## Proteome of Bacillus velezensis ES1-02 colony edge grown alone on potato dextrose agar (rows 1–485 of 971)

Bacillus velezensis is a plant-associated soil bacterium used in agriculture as a biocontrol agent because it makes lipopeptides such as surfactin and the antifungal iturin-family compounds. Strain ES1-02 was grown alone on potato dextrose agar for five days. Cells were then scraped from the edge of the colony and their total protein was analysed.

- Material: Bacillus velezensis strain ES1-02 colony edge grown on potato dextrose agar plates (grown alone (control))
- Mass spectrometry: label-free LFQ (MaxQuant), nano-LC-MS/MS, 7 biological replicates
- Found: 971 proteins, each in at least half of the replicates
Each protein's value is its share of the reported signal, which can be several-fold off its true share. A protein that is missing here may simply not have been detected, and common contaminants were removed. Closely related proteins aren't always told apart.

- Spore coat protein (RBAM_022940)  16%
- Elongation factor Tu (tuf)  7.5%
- Cold shock protein CspC (cspC)  4.7%
- Large ribosomal subunit protein bL33A (rpmG1)  3.6%
- Superoxide dismutase (RBAM_023340)  2.2%
- DNA-binding protein HU 1 (RBAM_020950)  2.2%
- Acyl carrier protein (acpP)  2.1%
- Large ribosomal subunit protein bL36 (rpmJ)  2.1%
- Large ribosomal subunit protein bL31B (rpmE2)  1.6%
- Endo-1,4-beta-xylanase (A7Z9N2)  1.3%
- Small ribosomal subunit protein bS21 (rpsU)  1.2%
- Small ribosomal subunit protein uS3 (rpsC)  1.2%
- Biofilm-surface layer protein BslA (RBAM_028180)  1.1%
- Small ribosomal subunit protein uS19 (rpsS)  1.1%
- Small ribosomal subunit protein uS11 (rpsK)  1%
- DUF3298 and DUF4163 domain-containing protein (RBAM_036150)  0.94%
- Flagellin (RBAM_032510)  0.87%
- RNA polymerase sigma factor SigA (rpoD)  0.84%
- Glyceraldehyde-3-phosphate dehydrogenase (gap)  0.8%
- Large ribosomal subunit protein uL6 (rplF)  0.74%
- Thioredoxin family protein (RBAM_026950)  0.73%
- Peptidase M84 (RBAM_030640)  0.73%
- Alkaline phosphatase (RBAM_009670)  0.68%
- Neutral metalloproteinase (RBAM_014550)  0.67%
- Peptidase S8 (RBAM_035320)  0.63%
- Large ribosomal subunit protein uL15 (rplO)  0.62%
- Large ribosomal subunit protein bL27 (rpmA)  0.62%
- Triosephosphate isomerase (tpiA)  0.6%
- Phosphocarrier protein HPr (RBAM_013670)  0.6%
- Pectate lyase (RBAM_007720)  0.58%
- 2,3-cyclic-nucleotide 2-phosphodiesterase/3-nucleotidase (RBAM_008030)  0.57%
- Elongation factor Ts (tsf)  0.56%
- Cold-shock protein (RBAM_020070)  0.54%
- Small ribosomal subunit protein uS4 (rpsD)  0.51%
- 30S ribosomal protein S1 (rpsA)  0.48%
- Putative septation protein SpoVG (spoVG)  0.48%
- Large ribosomal subunit protein uL30 (rpmD)  0.47%
- DUF3823 domain-containing protein (RBAM_015130)  0.42%
- DNA-directed RNA polymerase subunit epsilon (rpoY)  0.41%
- Large ribosomal subunit protein uL18 (rplR)  0.41%
- Cold-shock protein (RBAM_006690)  0.41%
- LysM peptidoglycan-binding domain-containing protein (RBAM_019170)  0.4%
- 3-phytase (phyC)  0.4%
- Malate dehydrogenase (oxaloacetate-decarboxylating) (RBAM_026270)  0.39%
- Glycerophosphodiester phosphodiesterase (RBAM_002600)  0.38%
- Chaperonin GroEL (groEL)  0.38%
- Small ribosomal subunit protein uS9 (rpsI)  0.35%
- Glycoside hydrolase family 68 protein (RBAM_037650)  0.35%
- VWA domain-containing protein (RBAM_033890)  0.33%
- DNA-directed RNA polymerase subunit omega (rpoZ)  0.33%
- Cupin domain-containing protein (RBAM_034920)  0.33%
- Cell division protein FtsZ (ftsZ)  0.32%
- Right-handed parallel beta-helix repeat-containing protein (RBAM_032390)  0.32%
- Alpha-amylase (RBAM_003280)  0.31%
- Small ribosomal subunit protein uS12 (rpsL)  0.31%
- Subtilisin (RBAM_010500)  0.31%
- Trigger factor (tig)  0.3%
- Large ribosomal subunit protein bL21 (rplU)  0.3%
- Phosphate-binding protein (RBAM_023290)  0.29%
- Succinate--CoA ligase [ADP-forming] subunit beta (sucC)  0.28%
- Large ribosomal subunit protein bL17 (rplQ)  0.28%
- Calcium-translocating P-type ATPase, SERCA-type (RBAM_015480)  0.28%
- Large ribosomal subunit protein uL3 (rplC)  0.27%
- General stress protein 13 (yugI)  0.27%
- Pyrrolo-quinoline quinone repeat domain-containing protein (RBAM_036900)  0.27%
- Aconitate hydratase (acnA)  0.27%
- Large ribosomal subunit protein uL23 (rplW)  0.26%
- Cupin domain-containing protein (RBAM_030390)  0.26%
- Ferredoxin (RBAM_021190)  0.25%
- Large ribosomal subunit protein uL10 (rplJ)  0.25%
- Proteinase inhibitor (RBAM_011100)  0.25%
- Lipoprotein (RBAM_010640)  0.25%
- Large ribosomal subunit protein bL33B (rpmG2)  0.22%
- Dihydrolipoyllysine-residue succinyltransferase component of 2-oxoglutarate dehydrogenase complex (odhB)  0.21%
- Small ribosomal subunit protein bS6 (rpsF)  0.21%
- Gamma-glutamyltransferase (ggt)  0.2%
- Quinol oxidase subunit 2 (qoxA)  0.2%
- Large ribosomal subunit protein uL11 (rplK)  0.19%
- Elongation factor G (fusA)  0.19%
- Chitosanase (RBAM_029740)  0.19%
- BrxA/BrxB family bacilliredoxin (RBAM_022290)  0.18%
- Large ribosomal subunit protein uL2 (rplB)  0.18%
- VWA domain-containing protein (RBAM_033900)  0.18%
- Enolase (eno)  0.17%
- Fe-S cluster assembly ATPase SufC (sufC)  0.17%
- Large ribosomal subunit protein bL35 (rpmI)  0.17%
- Inorganic polyphosphate kinase (RBAM_002050)  0.17%
- Ribonuclease Y (rny)  0.17%
- DinB family protein (RBAM_012440)  0.17%
- Small ribosomal subunit protein bS20 (rpsT)  0.17%
- Large ribosomal subunit protein uL29 (rpmC)  0.17%
- DinB family protein (RBAM_028130)  0.17%
- Small ribosomal subunit protein uS10 (rpsJ)  0.17%
- DD-transpeptidase (RBAM_028590)  0.16%
- ATP-dependent Clp protease proteolytic subunit (clpP)  0.16%
- BrxA/BrxB family bacilliredoxin (RBAM_020000)  0.16%
- Antibiotic biosynthesis monooxygenase (RBAM_007300)  0.15%
- Surfactin non-ribosomal peptide synthetase SrfAB (srfAB)  0.15%
- UPF0173 metal-dependent hydrolase RBAM_026340 (RBAM_026340)  0.15%
- Foldase protein PrsA (prsA)  0.15%
- Translation initiation factor IF-3 (infC)  0.15%
- Small ribosomal subunit protein uS5 (rpsE)  0.15%
- Small ribosomal subunit protein uS8 (rpsH)  0.15%
- 2,3-butanediol dehydrogenase (RBAM_006650)  0.15%
- Large ribosomal subunit protein bL19 (rplS)  0.14%
- Pyridoxal 5'-phosphate synthase subunit PdxS (pdxS)  0.14%
- 6-phosphogluconate dehydrogenase, decarboxylating (gndA)  0.14%
- Protease HtpX homolog (htpX)  0.14%
- AMP-binding protein (RBAM_026490)  0.14%
- DUF1541 domain-containing protein (RBAM_006150)  0.14%
- Peptidyl-prolyl cis-trans isomerase (RBAM_021460)  0.14%
- ATP synthase subunit beta (atpD)  0.14%
- Fructose-bisphosphate aldolase (RBAM_034280)  0.14%
- Catalase (RBAM_009090)  0.13%
- Large ribosomal subunit protein uL1 (rplA)  0.13%
- Ribonuclease (RBAM_031940)  0.13%
- Beta-lactamase (bla)  0.13%
- Outer membrane lipoprotein carrier protein LolA (RBAM_004970)  0.12%
- Aldo/keto reductase (RBAM_030570)  0.12%
- Efflux RND transporter permease subunit (RBAM_007110)  0.12%
- DNA-directed RNA polymerase subunit beta (rpoB)  0.12%
- Phospho-sugar mutase (RBAM_009570)  0.12%
- Thioredoxin (trxA)  0.12%
- 2-oxoglutarate dehydrogenase E1 component (odhA)  0.11%
- Peptide methionine sulfoxide reductase MsrA (msrA)  0.11%
- ATP synthase subunit b (atpF)  0.11%
- Thiol peroxidase (tpx)  0.11%, detected in 6 of 7
- Iron-uptake system-binding protein (RBAM_002120)  0.11%
- Large ribosomal subunit protein uL5 (rplE)  0.11%
- Translation initiation factor IF-2 (infB)  0.11%
- Chaperone protein DnaK (dnaK)  0.11%
- Large ribosomal subunit protein bL31 (rpmE)  0.11%
- Small ribosomal subunit protein uS13 (rpsM)  0.11%
- Large ribosomal subunit protein bL9 (rplI)  0.11%
- Response regulator transcription factor (RBAM_032640)  0.11%
- Small ribosomal subunit protein uS7 (rpsG)  0.11%
- Pyruvate kinase (pyk)  0.11%
- Large ribosomal subunit protein uL24 (rplX)  0.11%
- ATP synthase subunit alpha (atpA)  0.11%
- Ketol-acid reductoisomerase (NADP(+)) (ilvC)  0.1%
- Large ribosomal subunit protein bL12 (rplL)  0.1%
- 50S ribosomal subunit assembly factor BipA (typA)  0.1%
- ATP-dependent Clp protease ATP-binding subunit (RBAM_001110)  0.1%
- 4-hydroxy-3-methylbut-2-en-1-yl diphosphate synthase (flavodoxin) (ispG)  0.1%
- Small ribosomal subunit protein uS15 (rpsO)  0.1%
- Fe-S cluster assembly protein SufD (sufD)  0.099%
- Small ribosomal subunit protein uS2 (rpsB)  0.099%
- BMP family ABC transporter substrate-binding protein (RBAM_028640)  0.099%
- YtxH domain-containing protein (RBAM_026890)  0.098%
- Co-chaperonin GroES (groES)  0.098%
- ATP-dependent zinc metalloprotease FtsH (ftsH)  0.095%
- Malate dehydrogenase (mdh)  0.094%
- Efflux RND transporter periplasmic adaptor subunit (RBAM_014090)  0.094%
- Hydrolase (RBAM_028450)  0.094%
- S-adenosylmethionine synthase (metK)  0.094%
- Large ribosomal subunit protein uL13 (rplM)  0.093%
- GatB/YqeY domain-containing protein (RBAM_023700)  0.093%
- S-ribosylhomocysteine lyase (luxS)  0.093%
- Aldehyde dehydrogenase (RBAM_019060)  0.093%
- tRNA-2-methylthio-N(6)-dimethylallyladenosine synthase (miaB)  0.092%
- Iron-sulfur cluster assembly accessory protein (RBAM_029270)  0.091%
- Pectate lyase (RBAM_036320)  0.09%
- Bacillithiol system redox-active protein YtxJ (ytxJ)  0.088%
- Alkyl hydroperoxide reductase C (ahpC)  0.087%
- HPr family phosphocarrier protein (RBAM_031960)  0.086%
- 2,3,4,5-tetrahydropyridine-2,6-dicarboxylate N-acetyltransferase (dapH)  0.085%
- Lipoyl synthase (lipA)  0.084%
- SpoIIIAH-like family protein (RBAM_022690)  0.083%
- M42 family metallopeptidase (RBAM_025880)  0.082%
- D-alanyl-D-alanine carboxypeptidase/D-alanyl-D-alanine-endopeptidase (dacB)  0.081%
- Proline--tRNA ligase (proS)  0.081%
- DUF2187 domain-containing protein (RBAM_013570)  0.081%
- Antibiotic biosynthesis monooxygenase (RBAM_004120)  0.08%
- Outer spore coat protein CotE (cotE)  0.08%
- Lactonase family protein (RBAM_012860)  0.077%
- Oligoendopeptidase F (pepF)  0.077%
- Large ribosomal subunit protein uL22 (rplV)  0.076%
- Amidohydrolase (RBAM_026480)  0.076%
- Transporter substrate-binding domain-containing protein (RBAM_022280)  0.076%
- Small ribosomal subunit protein bS16 (rpsP)  0.076%
- Surfactin non-ribosomal peptide synthetase SrfAC (srfAC)  0.075%
- Isocitrate dehydrogenase (RBAM_026170)  0.075%
- DUF1002 domain-containing protein (RBAM_021470)  0.074%
- Valine--tRNA ligase (valS)  0.074%
- Transcription elongation factor GreA (greA)  0.074%
- Glucose starvation-inducible protein B (RBAM_004730)  0.073%
- VOC family protein (RBAM_007310)  0.073%
- 3-deoxy-7-phosphoheptulonate synthase (aroF)  0.071%
- Aldo/keto reductase (RBAM_036800)  0.07%
- Ribonuclease 3 (rnc)  0.069%
- Arylamine N-acetyltransferase (RBAM_031950)  0.069%
- Repressor (RBAM_014000)  0.069%
- Stage 0 sporulation protein A (spo0A)  0.068%
- Glutamyl-tRNA(Gln) amidotransferase subunit A (gatA)  0.068%
- TerD family protein (RBAM_003160)  0.067%
- YfjT (RBAM_008190)  0.067%, detected in 6 of 7
- 1-pyrroline-5-carboxylate dehydrogenase (pruA)  0.067%
- TerD family protein (RBAM_003170)  0.066%
- Acireductone dioxygenase (mtnD)  0.066%
- Acetolactate synthase AlsS (alsS)  0.066%
- SPOR domain-containing protein (RBAM_025110)  0.065%
- Ribosome maturation factor RimP (rimP)  0.064%
- Cysteine synthase (cysK)  0.064%
- Biotin carboxylase (accC)  0.063%
- 2,3-bisphosphoglycerate-independent phosphoglycerate mutase (gpmI)  0.062%
- Small ribosomal subunit protein bS18 (rpsR)  0.062%
- Peptide ABC transporter substrate-binding protein (RBAM_011430)  0.061%
- Acetate--CoA ligase (acsA)  0.06%
- Insulinase family protein (RBAM_016700)  0.06%
- L-lysine 2,3-aminomutase (ablA)  0.059%
- Ribosome hibernation promoting factor (raiA)  0.059%
- Succinate dehydrogenase flavoprotein subunit (sdhA)  0.059%
- Lysine--tRNA ligase (lysS)  0.058%
- Succinate--CoA ligase (sucD)  0.057%
- CTP synthase (pyrG)  0.057%
- IseA DL-endopeptidase inhibitor family protein (RBAM_018500)  0.057%
- Non-ribosomal peptide synthetase (RBAM_018180)  0.055%
- RNA polymerase sigma factor (sigE)  0.054%, detected in 6 of 7
- DUF2197 domain-containing protein (RBAM_014650)  0.054%
- AAA family ATPase (RBAM_013460)  0.054%
- Large ribosomal subunit protein bL33C (rpmG3)  0.054%
- Prohibitin family protein (RBAM_017620)  0.053%
- Formate dehydrogenase subunit alpha (RBAM_024320)  0.053%
- Fe-S cluster assembly protein SufB (sufB)  0.053%
- YfhE family protein (RBAM_008570)  0.053%
- Lon protease (lon)  0.052%, detected in 6 of 7
- GTP cyclohydrolase 1 (folE)  0.052%
- DD-transpeptidase (RBAM_020470)  0.052%
- Alkyl hydroperoxide reductase subunit F (ahpF)  0.051%
- Glu/Leu/Phe/Val dehydrogenase (RBAM_022360)  0.051%
- Cell cycle protein GpsB (gpsB)  0.05%
- Insulinase family protein (RBAM_016710)  0.05%
- Dipeptidase PepV (pepV)  0.05%
- Uroporphyrinogen decarboxylase (hemE)  0.05%
- Peptidoglycan-binding protein (RBAM_025170)  0.05%
- RNA-binding protein S1 (RBAM_000720)  0.048%
- Peptidase T (pepT)  0.048%
- DUF4879 domain-containing protein (RBAM_002540)  0.047%
- Alanine--tRNA ligase (alaS)  0.046%
- Alkaline phosphatase (RBAM_002930)  0.046%
- Phosphoglycerate kinase (pgk)  0.046%
- Nucleotide-binding protein RBAM_011030 (RBAM_011030)  0.045%
- FMN-dependent NADH:quinone oxidoreductase (azoR)  0.045%
- Aminopeptidase P family protein (RBAM_013630)  0.044%
- PspA/IM30 family protein (RBAM_006580)  0.044%
- Peptidylprolyl isomerase (RBAM_000830)  0.044%
- Serine-type D-Ala-D-Ala carboxypeptidase (RBAM_004370)  0.044%
- Citrate synthase (citZ)  0.044%
- SDR family NAD(P)-dependent oxidoreductase (RBAM_016990)  0.044%
- Nitrite reductase small subunit NirD (nirD)  0.044%
- Pyruvate dehydrogenase E1 component subunit alpha (pdhA)  0.043%
- Transcription attenuation protein MtrB (mtrB)  0.043%
- Large ribosomal subunit protein bL25 (rplY)  0.042%
- S8 family peptidase (RBAM_013050)  0.042%, detected in 6 of 7
- Large ribosomal subunit protein bL20 (rplT)  0.042%
- Large ribosomal subunit protein bL28 (rpmB)  0.042%
- Pyrroline-5-carboxylate reductase (proC)  0.042%
- DEAD-box ATP-dependent RNA helicase CshA (cshA)  0.042%
- Protein GrpE (grpE)  0.041%
- Phosphoenolpyruvate-protein phosphotransferase (ptsP)  0.041%
- Putative competence-damage inducible protein (cinA)  0.041%
- Septum site-determining protein DivIVA (divIVA)  0.041%
- Hydroxymethylglutaryl-CoA synthase family protein (RBAM_021950)  0.039%
- Probable transaldolase (tal)  0.039%
- Leucine--tRNA ligase (leuS)  0.039%
- Peptidase C40 (RBAM_032020)  0.039%
- UPF0229 protein RBAM_009260 (RBAM_009260)  0.039%
- DeoR/GlpR transcriptional regulator (RBAM_036790)  0.039%
- Membrane protein YttA (RBAM_032990)  0.039%
- DNA-directed RNA polymerase subunit beta' (rpoC)  0.039%
- UDP-glucosyltransferase (RBAM_006110)  0.039%
- ESAT-6-like protein (RBAM_028960)  0.039%
- ABC transporter substrate-binding protein (RBAM_030310)  0.039%
- Cold-shock protein (RBAM_009370)  0.038%
- Polyribonucleotide nucleotidyltransferase (pnp)  0.038%
- Putative phosphoesterase RBAM_011910 (RBAM_011910)  0.038%
- Queuine tRNA-ribosyltransferase (tgt)  0.037%
- Transcription termination/antitermination protein NusG (nusG)  0.037%
- DUF177 domain-containing protein (RBAM_014930)  0.037%
- Chitin-binding protein (RBAM_017540)  0.037%
- Protein RecA (recA)  0.037%
- Amyloid fiber anchoring/assembly protein TapA (tapA)  0.035%
- Endolytic transglycosylase MltG (RBAM_023240)  0.035%
- UPF0365 protein RBAM (floA)  0.035%
- L-threonine dehydratase (ilvA)  0.035%
- Pyruvate carboxylase (pyc)  0.035%
- DNA gyrase subunit B (A7Z0C8)  0.034%
- VOC family protein (RBAM_035640)  0.034%
- Methionyl-tRNA formyltransferase (fmt)  0.034%
- Nucleoside diphosphate kinase (ndk)  0.033%
- Type 1 glutamine amidotransferase (RBAM_008040)  0.033%
- Isoleucine--tRNA ligase (ileS)  0.033%
- Uncharacterized protein (RBAM_38260)  0.033%
- Biotin carboxyl carrier protein of acetyl-CoA carboxylase (accB)  0.032%
- Glutamate synthase small subunit (gltD)  0.032%
- NADPH dehydrogenase (namA)  0.032%
- Acetyl-coenzyme A carboxylase carboxyl transferase subunit alpha (accA)  0.032%
- Protein translocase subunit SecA (secA)  0.031%
- Glycosyl transferase family 1 (RBAM_019180)  0.031%
- General stress protein (RBAM_004440)  0.031%
- Transcriptional repressor (RBAM_023410)  0.031%
- Anti-sigma F factor (spoIIAB)  0.031%
- Aminopeptidase (RBAM_014190)  0.031%
- Cysteine--tRNA ligase (cysS)  0.031%
- Chaperone protein DnaJ (dnaJ)  0.031%
- ATP synthase gamma chain (atpG)  0.031%
- Inosine-5-monophosphate dehydrogenase (guaB)  0.03%
- DUF5082 domain-containing protein (RBAM_033430)  0.03%
- Small ribosomal subunit protein uS17 (rpsQ)  0.03%
- M20/M25/M40 family metallo-hydrolase (RBAM_022210)  0.03%
- Siderophore ABC transporter substrate-binding protein (RBAM_004080)  0.029%
- Stage IV sporulation protein A (spoIVA)  0.029%
- Gfo/Idh/MocA family oxidoreductase (RBAM_028270)  0.029%
- ATP synthase epsilon chain (atpC)  0.029%
- NAD kinase (nadK)  0.029%
- Glycosyltransferase (RBAM_031630)  0.029%
- Cytochrome P450 (RBAM_021960)  0.028%
- Phosphate import ATP-binding protein PstB (RBAM_023260)  0.028%
- DUF2278 family protein (RBAM_028990)  0.028%
- DNA-directed RNA polymerase subunit alpha (rpoA)  0.028%
- tRNA uridine(34) hydroxylase (trhO)  0.027%
- Lipoprotein (RBAM_029810)  0.027%
- Endoglucanase (RBAM_018100)  0.027%
- Non-ribosomal peptide synthetase (RBAM_016980)  0.027%
- Serine protease (RBAM_030110)  0.027%
- Large ribosomal subunit protein uL4 (rplD)  0.027%
- Glutamine synthetase (glnA)  0.027%
- Uncharacterized protein (RBAM_006610)  0.027%
- Transcription termination/antitermination protein NusA (nusA)  0.027%
- Peptide chain release factor 1 (prfA)  0.026%
- M42 family metallopeptidase (RBAM_026970)  0.026%
- Transketolase (tkt)  0.026%
- Peptide methionine sulfoxide reductase MsrB (msrB)  0.026%, detected in 6 of 7
- Aspartyl/glutamyl-tRNA(Asn/Gln) amidotransferase subunit C (gatC)  0.026%
- Ribosome-recycling factor (frr)  0.026%
- Anti-sigma F factor antagonist (spoIIAA)  0.026%
- PTS glucose transporter subunit IICBA (RBAM_013660)  0.026%
- Cell shape-determining protein MreB (mreB)  0.026%
- Spore coat protein (RBAM_011740)  0.026%
- Alpha-ketoacid dehydrogenase subunit beta (RBAM_014430)  0.026%
- Sulfite reductase [NADPH] hemoprotein beta-component (cysI)  0.026%
- 4-hydroxy-tetrahydrodipicolinate synthase (dapA)  0.025%
- Insulinase family protein (RBAM_016550)  0.025%
- Copper chaperone CopZ (copZ)  0.025%
- Serine hydroxymethyltransferase (glyA)  0.025%
- Oxygen-insensitive NADPH nitroreductase (nfsA)  0.025%
- Aspartate aminotransferase family protein (RBAM_009520)  0.025%
- Non-ribosomal peptide synthetase (RBAM_018170)  0.025%
- Uncharacterized protein (RBAM_019430)  0.025%
- Helix-turn-helix domain-containing protein (RBAM_022930)  0.024%
- 3-oxoacyl-[acyl-carrier-protein] reductase (fabG)  0.024%
- Small, acid-soluble spore protein P (sspP)  0.024%
- 5-methyltetrahydropteroyltriglutamate--homocysteine methyltransferase (metE)  0.024%
- Cell shape-determining protein MreC (mreC)  0.023%
- Dihydrolipoyl dehydrogenase (lpdA)  0.023%
- Alpha-acetolactate decarboxylase (budA)  0.023%
- Non-ribosomal peptide synthetase (RBAM_018160)  0.023%
- Helix-turn-helix domain-containing protein (RBAM_018530)  0.023%
- Large ribosomal subunit protein uL16 (rplP)  0.023%
- Heme-degrading oxygenase HmoB (hmoB)  0.023%
- Glutamate--tRNA ligase (gltX)  0.023%
- Chorismate synthase (aroC)  0.022%
- Ornithine aminotransferase (rocD)  0.022%
- ATP-binding cassette domain-containing protein (RBAM_011470)  0.022%
- MarR family transcriptional regulator (RBAM_029970)  0.022%
- Hypoxanthine phosphoribosyltransferase (hpt)  0.022%
- CoA-binding protein (RBAM_017890)  0.022%
- Cytochrome c (RBAM_032420)  0.022%
- 2-isopropylmalate synthase (leuA)  0.022%
- LytR family transcriptional regulator (RBAM_032970)  0.022%
- Adenylate kinase (adk)  0.021%
- NETI motif-containing protein (RBAM_006830)  0.021%
- DNA gyrase subunit A (gyrA)  0.021%
- YvfG domain-containing protein (RBAM_031520)  0.021%
- M42 family metallopeptidase (RBAM_010410)  0.021%
- Ribonuclease J (rnj)  0.021%
- Phosphoenolpyruvate synthase (RBAM_008480)  0.021%
- ATP synthase subunit delta (atpH)  0.021%
- Iron-hydroxamate ABC transporter substrate-binding protein (RBAM_035840)  0.021%
- YycO (RBAM_037190)  0.021%
- Cell wall metabolism DNA-binding response regulator WalR (walR)  0.021%
- Probable cytosol aminopeptidase (pepA)  0.021%
- Polyamine aminopropyltransferase (speE)  0.02%
- CopG family ribbon-helix-helix protein (RBAM_004990)  0.02%
- DUF2294 domain-containing protein (RBAM_024310)  0.02%
- Chaperone protein HtpG (htpG)  0.02%
- Multifunctional fusion protein (secDF)  0.02%
- Quinol oxidase subunit 1 (qoxB)  0.02%
- Amino acid ABC transporter substrate-binding protein (RBAM_003780)  0.02%
- YtkA domain-containing protein (RBAM_027670)  0.02%
- Probable glycine dehydrogenase (decarboxylating) subunit 2 (gcvPB)  0.02%
- DUF4479 domain-containing protein (RBAM_026930)  0.02%
- Nucleoid-associated protein RBAM (RBAM_000260)  0.02%
- Ribosome assembly RNA-binding protein YhbY (yhbY)  0.02%
- YtxH domain-containing protein (RBAM_010240)  0.02%
- NADH-dependent flavin oxidoreductase (RBAM_022520)  0.02%
- Thioredoxin reductase (trxB)  0.02%
- Branched-chain-amino-acid aminotransferase (RBAM_035750)  0.019%
- Flagellar basal body rod protein FlgG (flgG)  0.019%
- 3-oxoacyl-[acyl-carrier-protein] synthase 3 (fabH)  0.018%
- PrkA family serine protein kinase (RBAM_009250)  0.018%
- Non-ribosomal peptide synthetase (RBAM_017010)  0.018%
- ATP-grasp domain-containing protein (RBAM_034900)  0.018%
- 3-phosphoshikimate 1-carboxyvinyltransferase (aroA)  0.018%
- RsfA family transcriptional regulator (RBAM_014950)  0.018%
- Heavy metal translocating P-type ATPase (RBAM_013620)  0.018%
- NAD(P)/FAD-dependent oxidoreductase (RBAM_012370)  0.018%
- Cof-type HAD-IIB family hydrolase (RBAM_011130)  0.018%
- HTH psq-type domain-containing protein (RBAM_003020)  0.018%
- Glycine/betaine ABC transporter (RBAM_003240)  0.017%
- Peptide chain release factor 2 (prfB)  0.017%
- Porphobilinogen deaminase (hemC)  0.017%
- Aldose 1-epimerase (RBAM_018480)  0.017%
- TerD family protein (RBAM_003150)  0.017%
- Cell division protein FtsA (ftsA)  0.017%
- ATP-dependent Clp protease ATP-binding subunit ClpX (clpX)  0.017%
- LysM peptidoglycan-binding domain-containing protein (RBAM_009680)  0.016%
- Ribosome-binding ATPase YchF (ychF)  0.016%
- DUF1433 domain-containing protein (RBAM_031780)  0.016%
- Ribose-phosphate pyrophosphokinase (prs)  0.016%
- HIT family protein (RBAM_010270)  0.016%
- UDP-N-acetylmuramoyl-L-alanyl-D-glutamate--2,6-diaminopimelate ligase (murE)  0.016%
- Adenosylmethionine-8-amino-7-oxononanoate aminotransferase (bioA)  0.016%
- ATP-binding cassette domain-containing protein (RBAM_014170)  0.016%
- Bifunctional protein GlmU (glmU)  0.016%
- Small ribosomal subunit biogenesis GTPase RsgA (rsgA)  0.016%
- YprB ribonuclease H-like domain-containing protein (RBAM_020360)  0.016%
- Probable glycine dehydrogenase (decarboxylating) subunit 1 (gcvPA)  0.016%
- Damage-inducible protein DinB (RBAM_010990)  0.016%
- Acetyl-coenzyme A carboxylase carboxyl transferase subunit beta (accD)  0.016%
- 5-methyltetrahydropteroyltriglutamate--homocysteine S-methyltransferase (RBAM_036120)  0.016%
- YigZ family protein (RBAM_032660)  0.016%
- ATP-dependent protease ATPase subunit ClpY (clpY)  0.015%
- Aldo/keto reductase (RBAM_021750)  0.015%
- Metal-dependent carboxypeptidase (RBAM_020270)  0.015%
- Ribosome maturation factor RimM (rimM)  0.015%
- 4-aminobutyrate--2-oxoglutarate transaminase (gabT)  0.015%
- Acetyl-CoA C-acetyltransferase (RBAM_022450)  0.015%
- M23 family metallopeptidase (RBAM_033730)  0.015%
- Phosphopentomutase (deoB)  0.015%
- Arginase (rocF)  0.015%
- Helix-turn-helix transcriptional regulator (RBAM_030940)  0.015%
- UPF0342 protein RBAM_010030 (RBAM_010030)  0.015%
- Coproporphyrin III ferrochelatase (hemH)  0.015%
- Threonine--tRNA ligase (thrS)  0.015%
- Serine-type D-Ala-D-Ala carboxypeptidase (RBAM_023320)  0.015%
- LysM peptidoglycan-binding domain-containing protein (RBAM_018960)  0.015%
- Uncharacterized protein (RBAM_037850)  0.015%
- Superoxide dismutase (RBAM_019080)  0.015%
- Assimilatory sulfite reductase (NADPH) flavoprotein subunit (RBAM_030610)  0.014%
- Single-stranded-DNA-specific exonuclease RecJ (recJ)  0.014%, detected in 6 of 7
- GTP pyrophosphokinase family protein (RBAM_035680)  0.014%
- Aminomethyltransferase (gcvT)  0.014%
- Probable manganese-dependent inorganic pyrophosphatase (ppaC)  0.014%
- D-alanine--D-alanine ligase (ddl)  0.014%
- MBL fold metallo-hydrolase (RBAM_023120)  0.014%
- Asparagine synthase (Glutamine-hydrolyzing) (asnB)  0.014%
- Pseudouridine synthase (rluB)  0.014%
- 4-hydroxy-3-methylbut-2-enyl diphosphate reductase (ispH)  0.014%
- Aspartyl/glutamyl-tRNA(Asn/Gln) amidotransferase subunit B (gatB)  0.014%
- DUF1775 domain-containing protein (RBAM_004190)  0.014%
- Adapter protein MecA (mecA)  0.014%
- YwhD family protein (RBAM_034650)  0.014%
- Glucose-6-phosphate isomerase (pgi)  0.014%
- Histidinol-phosphate aminotransferase (hisC)  0.014%
- Hydroxymethylglutaryl-CoA synthase family protein (RBAM_016950)  0.014%
- DUF47 domain-containing protein (RBAM_012700)  0.014%
- NAD(P)H-dependent oxidoreductase (RBAM_008000)  0.014%
- Signal peptide peptidase SppA (sppA)  0.014%
- Glutamate-1-semialdehyde 2,1-aminomutase 1 (hemL1)  0.013%
- Translation initiation factor IF-1 (infA)  0.013%
- Ubiquinol-cytochrome c reductase iron-sulfur subunit (RBAM_020720)  0.013%
- Triacylglycerol lipase (RBAM_003010)  0.013%
- Large ribosomal subunit protein uL14 (rplN)  0.013%
- Carboxylic ester hydrolase (RBAM_031690)  0.013%
- Putative NAD(P)H nitroreductase (RBAM_008550)  0.013%
- DegV family protein (RBAM_032630)  0.013%
- Cytochrome P450 (RBAM_012290)  0.013%
- NAD(P)-dependent alcohol dehydrogenase (RBAM_005740)  0.013%
- Dihydrolipoamide acetyltransferase component of pyruvate dehydrogenase complex (pdhC)  0.013%
- Fatty acid--CoA ligase family protein (RBAM_010470)  0.013%
- Aminopeptidase P family protein (RBAM_022790)  0.013%
- Autolysin (RBAM_012660)  0.012%
- Sulfate adenylyltransferase (sat)  0.012%
- UDP-N-acetylenolpyruvoylglucosamine reductase (murB)  0.012%

A spore coat protein leads the list, and SpoVG and the biofilm surface-layer protein BslA are also abundant, which fits a five-day colony that is partly sporulating and forming biofilm. Besides translation factors and ribosomal proteins, several secreted enzymes rank high, including xylanase, pectate lyase, phytase and proteases. Material scraped from agar carries the colony's extracellular matrix along with the cells.